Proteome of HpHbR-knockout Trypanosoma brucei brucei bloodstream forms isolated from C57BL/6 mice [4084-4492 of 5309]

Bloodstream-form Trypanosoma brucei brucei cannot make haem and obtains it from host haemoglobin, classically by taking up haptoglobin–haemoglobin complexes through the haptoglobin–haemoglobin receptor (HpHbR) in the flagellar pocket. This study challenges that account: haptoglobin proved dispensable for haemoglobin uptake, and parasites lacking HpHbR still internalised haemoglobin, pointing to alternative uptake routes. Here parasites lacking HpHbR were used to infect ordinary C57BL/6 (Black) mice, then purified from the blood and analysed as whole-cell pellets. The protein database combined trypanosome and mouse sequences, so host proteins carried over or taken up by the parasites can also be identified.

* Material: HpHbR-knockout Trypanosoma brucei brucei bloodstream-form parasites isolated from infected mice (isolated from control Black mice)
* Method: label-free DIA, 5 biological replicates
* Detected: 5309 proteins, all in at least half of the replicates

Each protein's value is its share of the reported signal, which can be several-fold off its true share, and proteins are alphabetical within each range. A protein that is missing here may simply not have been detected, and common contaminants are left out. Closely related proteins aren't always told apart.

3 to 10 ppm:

| gene | description | organism |
| --- | --- | --- |
| Cd5l | CD5 antigen-like | Mus musculus |
| Dsp | Desmoplakin | Mus musculus |
| Gapdh | Glyceraldehyde-3-phosphate dehydrogenase | Mus musculus |
| Ighg1 | Ig gamma-1 chain C region, membrane-bound form | Mus musculus |
| Ighg3 | Ig gamma-3 chain C region | Mus musculus |
| Ighv1-31 | Immunoglobulin heavy variable 1-31 | Mus musculus |
| Igkv1-135 | Immunoglobulin kappa variable 1-135 | Mus musculus |
| Itih4 | Inter alpha-trypsin inhibitor, heavy chain 4 | Mus musculus |
| Kng1 | Kininogen-1 | Mus musculus |
| PIF8 | ATP-dependent DNA helicase-like PIF8 | Trypanosoma brucei |
| Tb05.5K5.240 | expression site-associated gene 3 (ESAG3) protein, putative, BAC from homologous region on chr5, expression site-associated gene (ESAG) protein, putative | Trypanosoma brucei |
| Tb05.5K5.80 | calcium/calmodulin-dependent protein kinase, putative |  |
| Tb11.v5.0179 | hypothetical protein, conserved |  |
| Tb11.v5.0187 | hypothetical protein, conserved |  |
| Tb11.v5.0254 | pantothenate kinase subunit, putative |  |
| Tb11.v5.0269 | histone acetyltransferase, putative |  |
| Tb11.v5.0272 | hypothetical protein, conserved |  |
| Tb11.v5.0465 | tRNA pseudouridine synthase A-like protein, putative |  |
| Tb11.v5.0517 | hypothetical protein, conserved |  |
| Tb11.v5.0533 | retrotransposon hot spot (RHS) protein, putative |  |
| Tb11.v5.0620 | COG4 transport protein, putative |  |
| Tb11.v5.0647 | hypothetical protein, conserved |  |
| Tb11.v5.0758 | Protein of unknown function (DUF1448), putative | Trypanosoma brucei |
| Tb11.v5.0760 | RNA polymerase III transcription factor (TF)IIIC subunit, putative |  |
| Tb11.v5.0836 | metal-ion transporter, putative |  |
| Tb11.v5.0959 | hypothetical protein, conserved |  |
| Tb927.1.1610 | Uncharacterized protein | Trypanosoma brucei |
| Tb927.1.1680 | Transcription elongation factor 1 domain-containing protein | Trypanosoma brucei |
| Tb927.1.1730 | RNA-editing substrate binding complex protein RESC15 | Trypanosoma brucei |
| Tb927.1.1820 | PIN domain-containing protein | Trypanosoma brucei |
| Tb927.1.1920 | conserved protein, unknown function | Trypanosoma brucei |
| Tb927.1.2980 | Uncharacterized protein | Trypanosoma brucei |
| Tb927.1.3320 | leucine-rich repeat protein (LRRP), putative | Trypanosoma brucei |
| Tb927.1.3400 | Bromodomain factor 6 | Trypanosoma brucei |
| Tb927.1.4370 | Putative integral membrane protein conserved region (DUF2404), putative | Trypanosoma brucei |
| Tb927.1.4470 | Uncharacterized protein | Trypanosoma brucei |
| Tb927.1.560 | WD domain, G-beta repeat, putative | Trypanosoma brucei |
| Tb927.1.650 | conserved protein, unknown function | Trypanosoma brucei |
| Tb927.1.690 | Uncharacterized protein | Trypanosoma brucei |
| Tb927.1.740 | phosphatidylinositol-4-phosphate 5-kinase related | Trypanosoma brucei |
| Tb927.1.790 | Uncharacterized protein | Trypanosoma brucei |
| Tb927.10.10290 | hypothetical protein, conserved |  |
| Tb927.10.10740 | hypothetical protein, conserved |  |
| Tb927.10.10870 | MAP kinase-like kinase |  |
| Tb927.10.11230 | Ras-induced vulval development antagonist, putative |  |
| Tb927.10.11410 | hypothetical protein, conserved |  |
| Tb927.10.11880 | hypothetical protein, conserved |  |
| Tb927.10.11900 | MICOS complex subunit MIC20 |  |
| Tb927.10.12000 | iron-sulfur cluster assembly protein, putative |  |
| Tb927.10.12240 | 3-ketoacyl-CoA reductase, putative |  |
| Tb927.10.1240 | hypothetical protein, conserved |  |
| Tb927.10.12920 | Flagellum attachment zone protein 18 |  |
| Tb927.10.12970 | AN1-like zinc finger, putative |  |
| Tb927.10.13090 | PhoD-like phosphatase, putative |  |
| Tb927.10.13140 | hypothetical protein, conserved |  |
| Tb927.10.13160 | Glycosylphosphatidylinositol-anchor biosynthesis protein 18, gpi mannosyltransferase 2 |  |
| Tb927.10.13580 | major facilitator superfamily protein (MFS), putative |  |
| Tb927.10.14000 | aconitase |  |
| Tb927.10.14310 | hypothetical protein, conserved |  |
| Tb927.10.14950 | Zinc finger CCCH domain-containing protein 40 |  |
| Tb927.10.150 | hypothetical protein, conserved |  |
| Tb927.10.15020 | CMGC/DYRK protein kinase, putative |  |
| Tb927.10.15570 | transcription factor IIa, putative |  |
| Tb927.10.15770 | hypothetical protein, conserved |  |
| Tb927.10.15840 | hypothetical protein, conserved |  |
| Tb927.10.16020 | pre-RNA processing PIH1/Nop17, putative |  |
| Tb927.10.16030 | mitogen activated protein kinase 4, putative |  |
| Tb927.10.16070 | Eukaryotic translation initiation factor 4E-2 |  |
| Tb927.10.1840 | hypothetical protein, conserved |  |
| Tb927.10.1930 | hypothetical protein, conserved |  |
| Tb927.10.2300 | hypothetical protein, conserved |  |
| Tb927.10.2460 | DnaJ domain containing protein, putative |  |
| Tb927.10.2480 | hypothetical protein, conserved |  |
| Tb927.10.2540 | adenylate kinase, putative |  |
| Tb927.10.2570 | lysosomal alpha-mannosidase precursor, putative |  |
| Tb927.10.300 | mitochondrial calcium uniporter |  |
| Tb927.10.3100 | glycerol-3-phosphate acyltransferase, putative |  |
| Tb927.10.3130 | myotubularin-associated protein, putative |  |
| Tb927.10.3510 | tRNA pseudouridine synthase D (TruD), putative |  |
| Tb927.10.3780 | hypothetical protein, conserved |  |
| Tb927.10.4070 | hypothetical protein, conserved |  |
| Tb927.10.420 | Exocyst complex component EXO99 |  |
| Tb927.10.4250 | ADP-ribosylation factor-like 2, arl2 |  |
| Tb927.10.4290 | hypothetical protein, conserved |  |
| Tb927.10.4700 | dolicholphosphate-mannose synthase, putative |  |
| Tb927.10.5760 | adenylate kinase, putative |  |
| Tb927.10.5910 | Basal body protein |  |
| Tb927.10.6460 | protein phosphatase 2B, putative |  |
| Tb927.10.6710 | hypothetical protein, conserved |  |
| Tb927.10.7290 | Flagellar Member 2 |  |
| Tb927.10.7400 | predicted zinc finger protein |  |
| Tb927.10.7610 | NADH-ubiquinone oxidoreductase complex I subunit, putative |  |
| Tb927.10.7620 | mitochondrial ATP-dependent zinc metallopeptidase, putative |  |
| Tb927.10.7820 | hypothetical protein, conserved |  |
| Tb927.10.7850 | protein-L-isoaspartate, putative |  |
| Tb927.10.7910 | RNA-editing substrate binding complex protein RESC19 |  |
| Tb927.10.7925 | hypothetical protein |  |
| Tb927.10.7980 | hypothetical protein, conserved |  |
| Tb927.10.8130 | hypothetical protein, conserved |  |
| Tb927.10.8210 |  |  |
| Tb927.10.8390 | Concanavalin A-like lectin/glucanases superfamily/SPRY domain/HECT-domain (ubiquitin-transferase), putative |  |
| Tb927.10.9000 | Mitochondrial processome subunit 2 |  |
| Tb927.10.9040 | hypothetical protein, conserved |  |
| Tb927.10.9090 | Cullin binding, putative |  |
| Tb927.10.9420 | mitochondrial chaperone BCS1, putative |  |
| Tb927.10.9490 | expression site-associated gene 3 (ESAG3)-like protein |  |
| Tb927.10.9660 | Splicing factor CRN, putative |  |
| Tb927.10.9680 | SET domain protein 9 |  |
| Tb927.10.9790 | hypothetical protein, conserved |  |
| Tb927.10.9980 | hypothetical protein, conserved |  |
| Tb927.11.10000 | Charged multivesicular body protein 3, putative |  |
| Tb927.11.1010 | chaperone protein DnaJ, putative |  |
| Tb927.11.10180 | hypothetical protein, conserved |  |
| Tb927.11.10490 | hypothetical protein, conserved |  |
| Tb927.11.10630 | hypothetical protein, conserved |  |
| Tb927.11.10850 | hypothetical protein, conserved |  |
| Tb927.11.11090 | Nucleoporin NUP140 |  |
| Tb927.11.11240 | Flagellum attachment zone protein 45 |  |
| Tb927.11.11650 | Centrosomal protein of 164 kDa, putative |  |
| Tb927.11.11920 | molybdenum cofactor biosynthesis protein, putative |  |
| Tb927.11.11930 | SelR domain containing protein, putative |  |
| Tb927.11.12120 | RNA-binding protein, putative |  |
| Tb927.11.12180 | kinesin, putative |  |
| Tb927.11.12300 | hypothetical protein, conserved |  |
| Tb927.11.12490 | hypothetical protein, conserved |  |
| Tb927.11.12510 | hypothetical protein, conserved |  |
| Tb927.11.12590 | Der1-like family, putative |  |
| Tb927.11.13240 | RNA polymerase subunit, putative |  |
| Tb927.11.13590 | hypothetical protein, conserved |  |
| Tb927.11.13850 | WD40 repeat-containing protein |  |
| Tb927.11.13980 | Outer row dynein-assembly protein 7 |  |
| Tb927.11.14470 | Bardet-Biedl syndrome 9 protein |  |
| Tb927.11.14480 | ubiquitin carboxyl-terminal hydrolase, putative |  |
| Tb927.11.1460 | phosphatidylinositol (3,5) kinase, putative |  |
| Tb927.11.14800 | hypothetical protein, conserved |  |
| Tb927.11.14850 | hypothetical protein, conserved |  |
| Tb927.11.15290 | eRF1 methyltransferase catalytic subunit, putative |  |
| Tb927.11.15375 | hypothetical protein |  |
| Tb927.11.15440 | NADH dehydrogenase (ubiquinone) 1 beta subcomplex subunit, putative |  |
| Tb927.11.15610 | tetratricopeptide repeat, putative |  |
| Tb927.11.15770 | WD40 repeat-containing protein |  |
| Tb927.11.15790 | hypothetical protein, conserved |  |
| Tb927.11.16040 | prefoldin subunit, putative |  |
| Tb927.11.1610 | Exocyst complex component Sec6, putative |  |
| Tb927.11.1630 | LSU ribosomal protein, mitochondrial, putative |  |
| Tb927.11.16340 | Importin-beta N-terminal domain/HEAT-like repeat, putative |  |
| Tb927.11.16380 | TPR repeat, putative |  |
| Tb927.11.16550 | Zinc finger protein, C3H1 type-like |  |
| Tb927.11.16700 | hypothetical protein, conserved |  |
| Tb927.11.16920 | VSG exclusion protein 1 |  |
| Tb927.11.16930 | ABC transporter of the mitochondrion, putative |  |
| Tb927.11.16980 | chaperone protein DnaJ, putative |  |
| Tb927.11.17020 | hypothetical protein, conserved |  |
| Tb927.11.210 | hypothetical protein, conserved |  |
| Tb927.11.2250 | conserved protein, unknown function |  |
| Tb927.11.2290 | hypothetical protein, conserved |  |
| Tb927.11.2710 | Cell division cycle 45 |  |
| Tb927.11.2990 |  |  |
| Tb927.11.3150 | conserved protein |  |
| Tb927.11.3370 | hypothetical protein |  |
| Tb927.11.3410 | hypothetical protein, conserved |  |
| Tb927.11.3450 | WD40 repeat-containing protein |  |
| Tb927.11.4060 | leucine-rich repeat protein (LRRP), putative |  |
| Tb927.11.4220 | palmitoyl acyltransferase 6, putative |  |
| Tb927.11.4490 | long-chain-fatty-acid-CoA ligase, putative |  |
| Tb927.11.4660 | Kinesin-13 2 |  |
| Tb927.11.5060 | Mitoribosomal SSU assembly factor 1 |  |
| Tb927.11.5110 | hypothetical protein, conserved |  |
| Tb927.11.5490 | Polyphosphoinositide phosphatase, putative |  |
| Tb927.11.5560 | hypothetical protein, conserved |  |
| Tb927.11.5690 | SWI/SNF-related matrix-associated actin-dependent regulator of chromatin subfamily-related, putative |  |
| Tb927.11.6030 | ras-like small GTPase, putative |  |
| Tb927.11.605 | unspecified product |  |
| Tb927.11.6150 | 60Kd inner membrane protein, putative |  |
| Tb927.11.6260 | hypothetical protein, conserved |  |
| Tb927.11.6400 | kinesin, putative |  |
| Tb927.11.6910 | hypothetical protein, conserved |  |
| Tb927.11.6960 | ATG16/SAP18/CVT11/APG16, putative |  |
| Tb927.11.7050 | PA domain containing protein, putative |  |
| Tb927.11.7120 | hypothetical protein, conserved |  |
| Tb927.11.7770 | oxidoreductase-like protein |  |
| Tb927.11.8930 | D123, putative |  |
| Tb927.11.8940 | protein lipid droplet kinase (LDK) |  |
| Tb927.11.8960 | hypothetical protein, conserved |  |
| Tb927.11.9150 | Mitochondrial processome subunit 1 |  |
| Tb927.11.9250 | hypothetical protein, conserved |  |
| Tb927.11.9270 | differentiation inhibitory kinase |  |
| Tb927.11.9280 | hypothetical protein, conserved |  |
| Tb927.11.9350 | phosphonopyruvate decarboxylase-like protein, putative |  |
| Tb927.11.9430 | TFIIH basal transcription factor subunit |  |
| Tb927.11.9580 | hypothetical protein, conserved |  |
| Tb927.11.9950 | Spliced Leader Array Protein 1 |  |
| Tb927.11.9980 | 2-oxoglutarate dehydrogenase E1 component, putative |  |
| Tb927.2.1380 | leucine-rich repeat protein (LRRP), putative |  |
| Tb927.2.2460 | ubiquitin-conjugating enzyme E2, putative |  |
| Tb927.2.2470 | Kinetoplastid RNA editing protein 1 |  |
| Tb927.2.2830 | hypothetical protein, conserved |  |
| Tb927.2.3930 | dna replication licensing factor mcm3 |  |
| Tb927.2.3990 | GRIP-related Arf-binding domain containing protein, putative |  |
| Tb927.2.4740 | mitochondrial ribosomal protein l11 |  |
| Tb927.2.4750 | hypothetical protein, conserved |  |
| Tb927.2.4970 | UV radiation resistance protein and autophagy-related subunit 14, putative |  |
| Tb927.2.5000 | hypothetical protein, conserved |  |
| Tb927.2.5050 | protein phosphatase 2C, putative |  |
| Tb927.2.6320 | adenosine transporter 2, putative |  |
| Tb927.3.1090 | U1 small nuclear ribonucleoprotein 24 kDa |  |
| Tb927.3.1420 | hypothetical protein, conserved |  |
| Tb927.3.1570 | Lapatinib-binding protein kinase 3 |  |
| Tb927.3.1610 | CMGC/CLK family protein kinase, putative |  |
| Tb927.3.1710 | mitochondrial ribosomal protein l24 |  |
| Tb927.3.1720 | hypothetical protein, conserved |  |
| Tb927.3.1760 | chaperone protein DnaJ, putative |  |
| Tb927.3.1810 | hypothetical protein, conserved |  |
| Tb927.3.2160 | Rieske-like [2Fe-2S] domain containing protein, putative |  |
| Tb927.3.2760 | hypothetical protein, conserved |  |
| Tb927.3.3020 | actin-like protein, putative |  |
| Tb927.3.3910 | DNA-directed RNA polymerase III subunit RPC6 |  |
| Tb927.3.4400 | basal body component, putative |  |
| Tb927.3.4590 | hypothetical protein, conserved |  |
| Tb927.3.4810 | dna replication complex gins protein sld5 |  |
| Tb927.3.5280 | spliceosome-associated protein 49, putative |  |
| Tb927.3.5450 | Basal body protein |  |
| Tb927.3.670 | hypothetical protein |  |
| Tb927.3.730 | hypothetical protein, conserved |  |
| Tb927.3.790 | zinc finger CCCH domain-containing protein 6, putative |  |
| Tb927.3.920 | EF-hand domain pair, putative |  |
| Tb927.3.960 | protein transport protein Sec61 gamma subunit, putative |  |
| Tb927.3.970 | Mitoribosomal SSU assembly factor 21 |  |
| Tb927.4.1160 | hypothetical protein, conserved |  |
| Tb927.4.1290 | hypothetical protein, conserved |  |
| Tb927.4.1430 | hypothetical protein, conserved |  |
| Tb927.4.1440 | probable rRNA maturation factor YbeY, putative |  |
| Tb927.4.1570 | hypothetical protein, conserved |  |
| Tb927.4.1590 | Present in the outer mitochondrial membrane proteome 28 |  |
| Tb927.4.1620 | phosphatidylinositol phosphate kinase alpha |  |
| Tb927.4.1820 | selenocysteine-specific elongation factor, putative |  |
| Tb927.4.1900 | Methyltransferase domain/Methyltransferase involved in Williams-Beuren syndrome, putative |  |
| Tb927.4.2360 | tetratricopeptide repeat, putative |  |
| Tb927.4.2580 | hypothetical protein, conserved |  |
| Tb927.4.2680 | Zeta toxin, putative |  |
| Tb927.4.2910 | hypothetical protein, conserved |  |
| Tb927.4.2930 | OsmC-like protein, putative |  |
| Tb927.4.3390 | tuzin, putative |  |
| Tb927.4.3410 | selenoprotein SelTryp |  |
| Tb927.4.3680 | protein phosphatase 2C, putative |  |
| Tb927.4.3910 | Kinesin-13 4a, putative |  |
| Tb927.4.4180 | SUMO-interacting motif-containing protein |  |
| Tb927.4.4200 | hypothetical protein, conserved |  |
| Tb927.4.4230 | RNA-binding protein, putative |  |
| Tb927.4.4710 | hypothetical protein, conserved |  |
| Tb927.4.4750 | hypothetical protein, conserved |  |
| Tb927.4.4810 | hypothetical protein, conserved |  |
| Tb927.4.5070 | CRAL/TRIO domain containing protein, putative |  |
| Tb927.4.5140 | repressor of RNA polymerase III transcription MAF1 |  |
| Tb927.4.5220 | hypothetical protein |  |
| Tb927.4.710 | hypothetical protein, conserved |  |
| Tb927.4.840 | Histidine kinase-, DNA gyrase B-, and HSP90-like ATPase, putative |  |
| Tb927.4.850 | hypothetical protein, conserved |  |
| Tb927.5.1070 | OTU-like cysteine protease, putative |  |
| Tb927.5.110 | variant surface glycoprotein (VSG)-related, putative |  |
| Tb927.5.1200 | exosome complex component CSL4 |  |
| Tb927.5.1330 | hypothetical protein, conserved |  |
| Tb927.5.1390 | 64 kDa invariant surface glycoprotein |  |
| Tb927.5.1510 | Mitochondrial SSU ribosomal protein, putative |  |
| Tb927.5.2060 | Cell division cycle 5-like protein |  |
| Tb927.5.2100 | RNA-binding protein, putative |  |
| Tb927.5.2130 | Lariat debranching enzyme, C-terminal domain containing protein, putative |  |
| Tb927.5.2340 | hypothetical protein, conserved |  |
| Tb927.5.293b | alpha/beta hydrolase family, putative | Trypanosoma brucei |
| Tb927.5.2970 | suppressive immunomodulating factor |  |
| Tb927.5.3340 | Mitochondrial import inner membrane translocase subunit 11 |  |
| Tb927.5.3460 | Flagellum attachment zone protein 16 |  |
| Tb927.5.3670 | DNA repair protein, putative |  |
| Tb927.5.3750 | RNA-binding protein, putative |  |
| Tb927.5.3980 | mitochondrial ribosomal protein L15 |  |
| Tb927.5.4280 | Zinc finger, C3HC4 type (RING finger), putative |  |
| Tb927.5.4290 | hypothetical protein, conserved |  |
| Tb927.5.4300 | Serine peptidase, Clan SC, Family S9A, prolyl oligopeptidase, putative |  |
| Tb927.5.820 | hypothetical protein, conserved |  |
| Tb927.5.840 | Nucleolar protein 111 |  |
| Tb927.6.1070 | hypothetical protein, conserved |  |
| Tb927.6.1120 | hypothetical protein, conserved |  |
| Tb927.6.1230 | kinetoplastid-specific phospho-protein phosphatase |  |
| Tb927.6.1410 | NADH dehydrogenase (ubiquinone) 1 alpha subcomplex subunit, putative |  |
| Tb927.6.1590 | conserved protein |  |
| Tb927.6.1920 | hypothetical protein, conserved |  |
| Tb927.6.2430 | autophagy-related protein 5, putative |  |
| Tb927.6.2620 | hypothetical protein, conserved |  |
| Tb927.6.2630 | Hsp33 protein, putative |  |
| Tb927.6.2990 | Putative papain-like cysteine peptidase (DUF1796), putative |  |
| Tb927.6.3190 | hypothetical protein, conserved |  |
| Tb927.6.3330 | hypothetical protein, conserved |  |
| Tb927.6.3450 | hypothetical protein, conserved |  |
| Tb927.6.3710 | hypothetical protein, conserved |  |
| Tb927.6.3860 | leucyl/phenylalanyl-tRNA protein transferase, putative |  |
| Tb927.6.3930 | LSU ribosomal protein, mitochondrial, putative |  |
| Tb927.6.4080 | ribosomal protein, putative |  |
| Tb927.6.4620 | hypothetical protein, conserved |  |
| Tb927.6.650 | hypothetical protein, conserved |  |
| Tb927.6.680 | hypothetical protein, conserved |  |
| Tb927.6.730 | hypothetical protein, conserved |  |
| Tb927.6.870 | myotubularin, putative |  |
| Tb927.7.1380 | hypothetical protein, conserved |  |
| Tb927.7.1410 | hypothetical protein, conserved |  |
| Tb927.7.1550 |  |  |
| Tb927.7.1600 | C-1-tetrahydrofolate synthase, cytoplasmic, putative |  |
| Tb927.7.1610 | 6-phosphofructo-2-kinase/fructose-2,6-biphosphatase, putative |  |
| Tb927.7.1760 | hypothetical protein, conserved |  |
| Tb927.7.1770 | Mini-chromosome maintenance complex-binding protein |  |
| Tb927.7.1790 | Adenine phosphoribosyltransferase, putative |  |
| Tb927.7.2410 | mitofusin-like protein MFNL |  |
| Tb927.7.2540 | ubiquitin-protein ligase, putative, ubiquitin-conjugating enzyme E2, putative, ubiquitin carrier protein, putative |  |
| Tb927.7.2560 | hypothetical protein, conserved |  |
| Tb927.7.2760 | Mitochondrial ribosomal protein L22 |  |
| Tb927.7.2810 | hypothetical protein, conserved |  |
| Tb927.7.2960 | Present in the outer mitochondrial membrane proteome 33 |  |
| Tb927.7.2990 | LSU ribosomal protein, mitochondrial, putative |  |
| Tb927.7.3350 | palmitoyl acyltransferase 11, putative |  |
| Tb927.7.3580 | Serine/threonine-protein kinase NEK11, putative |  |
| Tb927.7.3860 | PQ loop repeat, putative |  |
| Tb927.7.3910 | NADH dehydrogenase (ubiquinone) 1 beta subcomplex subunit, putative |  |
| Tb927.7.4140 | mitochondrial ribosomal protein L21 |  |
| Tb927.7.4330 | Iguana/Dzip1-like DAZ-interacting protein N-terminal, putative |  |
| Tb927.7.4660 | hypothetical protein, conserved |  |
| Tb927.7.5240 | Flagellum attachment zone protein 21 |  |
| Tb927.7.5500 | hypothetical protein, conserved |  |
| Tb927.7.5600 | leucine-rich repeat protein (LRRP), putative |  |
| Tb927.7.5630 | hypothetical protein, conserved |  |
| Tb927.7.5890 | WD40 repeat-containing protein |  |
| Tb927.7.6320 | BTB/POZ domain/Regulator of chromosome condensation (RCC1) repeat, putative |  |
| Tb927.7.6630 | Kinetochore interacting protein 5 |  |
| Tb927.7.6750 | hypothetical protein, conserved |  |
| Tb927.7.680 | chaperone protein DnaJ, putative |  |
| Tb927.7.6810 | EF-hand domain pair, putative |  |
| Tb927.7.7190 | hypothetical protein, conserved |  |
| Tb927.7.7230 | NADH dehydrogenase, putative, nitroreductase |  |
| Tb927.7.7340 | hypothetical protein, conserved |  |
| Tb927.7.740 | chaperone protein DnaJ, putative |  |
| Tb927.8.1120 | hypothetical protein, conserved |  |
| Tb927.8.1150 | kinetoplastid kinetochore protein 9 |  |
| Tb927.8.1380 | F-box protein, putative |  |
| Tb927.8.1460 | EamA-like transporter family, putative |  |
| Tb927.8.1680 | kinetoplastid kinetochore protein 12 |  |
| Tb927.8.2330 | hypothetical protein, conserved |  |
| Tb927.8.2690 | SET domain protein 21 |  |
| Tb927.8.2730 | hypothetical protein, conserved |  |
| Tb927.8.2850 | Poly(A)-specific ribonuclease PARN-1 |  |
| Tb927.8.2870 | centrosomal protein CEP162-like, putative |  |
| Tb927.8.3160 | hypothetical protein, conserved |  |
| Tb927.8.3200 | Rapamycin-insensitive companion of TOR2 |  |
| Tb927.8.3220 | Exodeoxyribonuclease 1 |  |
| Tb927.8.3260 | YceI-like domain containing protein, putative |  |
| Tb927.8.3400 | palmitoyl acyltransferase 12, putative |  |
| Tb927.8.3640 | JAB1/Mov34/MPN/PAD-1 ubiquitin protease, putative |  |
| Tb927.8.3980 | chromatin assembly factor 1 subunit A |  |
| Tb927.8.4000 | ABC1 family, putative |  |
| Tb927.8.4250 | NADH dehydrogenase (ubiquinone) 1 alpha subcomplex subunit, putative |  |
| Tb927.8.4680 | Spinocerebellar ataxia type 10 protein domain containing protein, putative |  |
| Tb927.8.5530 | COP9 signalosome complex subunit 5, putative |  |
| Tb927.8.5610 | hypothetical protein, conserved |  |
| Tb927.8.5730 | STE20-like serine/threonine-protein kinase 1, putative |  |
| Tb927.8.620 |  |  |
| Tb927.8.6540 | TFIIH basal transcription factor subunit, DNA repair and transcription factor protein, putative |  |
| Tb927.8.6590 | Outer mitochondrial membrane transport complex protein/Glutathione S-transferase, C-terminal domain containing protein, putative |  |
| Tb927.8.6670 | hypothetical protein, conserved |  |
| Tb927.8.720 | Cytosolic iron-sulfur protein assembly 2B, putative |  |
| Tb927.8.7530 | 3,2-trans-enoyl-CoA isomerase, mitochondrial precursor, putative |  |
| Tb927.8.7820 | cold shock domain-containing protein 1 |  |
| Tb927.8.7960 | hypothetical protein |  |
| Tb927.8.8040 | ApaH-like phosphatase ALPH3, putative |  |
| Tb927.8.8240 | amino acid transporter, putative |  |
| Tb927.8.8350 | Kinesin-13 4b, putative |  |
| Tb927.9.10000 | hypothetical protein, conserved |  |
| Tb927.9.10340 | Polyamine transporter 1, putative |  |
| Tb927.9.10880 | hypothetical protein, conserved |  |
| Tb927.9.11070 | E3 SUMO-protein ligase SIZ1 |  |
| Tb927.9.11250 | predicted WD40 repeat protein |  |
| Tb927.9.11910 | peroxidase, putative |  |
| Tb927.9.12670 | predicted zinc finger protein |  |
| Tb927.9.12710 | hypothetical protein, conserved |  |
| Tb927.9.12720 | Ribonuclease D |  |
| Tb927.9.12930 | selenocysteine lyase |  |
| Tb927.9.12960 | transporter, putative |  |
| Tb927.9.13300 | Ring finger domain containing protein, putative |  |
| Tb927.9.13780 | Mitochondrial SSU ribosomal protein, putative |  |
| Tb927.9.15020 | hypothetical protein, conserved |  |
| Tb927.9.1910 | hypothetical protein, conserved |  |
| Tb927.9.2070 | hypothetical protein, conserved |  |
| Tb927.9.2220 | SUMO1/Ulp2, putative |  |
| Tb927.9.2420 | hypothetical protein, conserved |  |
| Tb927.9.2730 | hypothetical protein, conserved |  |
| Tb927.9.3130 | hypothetical protein, conserved |  |
| Tb927.9.3360 | N-acetyltransferase, putative |  |
| Tb927.9.3580 | hypothetical protein, conserved |  |
| Tb927.9.3850 | Protein of unknown function (DUF788), putative |  |
| Tb927.9.4530 | hypothetical protein, conserved |  |
| Tb927.9.4910 | 3-phosphoinositide-dependent protein kinase 1, putative |  |
| Tb927.9.5330 | Putative papain-like cysteine peptidase (DUF1796), putative |  |
| Tb927.9.7090 | hypothetical protein, conserved |  |
| Tb927.9.7260 | RNA-editing substrate binding complex protein RESC14 |  |
| Tb927.9.7700 | palmitoyl acyltransferase 1, putative |  |
| Tb927.9.8290 | mitochondrial ribosomal protein l30 |  |
| Tb927.9.9030 | hypothetical protein, conserved |  |
| Tb927.9.9170 | hypothetical protein, conserved |  |
| Tb927.9.9380 | sphingomyelin/ceramide phosphorylethanolamine synthase, bifunctional |  |
| Tb927.9.9400 | ceramide phosphorylethanolamine synthase |  |
| Tb927.9.9420 | hypothetical protein, conserved |  |
| Tb927.9.9640 | hypothetical protein, conserved |  |
| XPB | TFIIH basal transcription factor complex helicase/translocase XPB subunit | Trypanosoma brucei |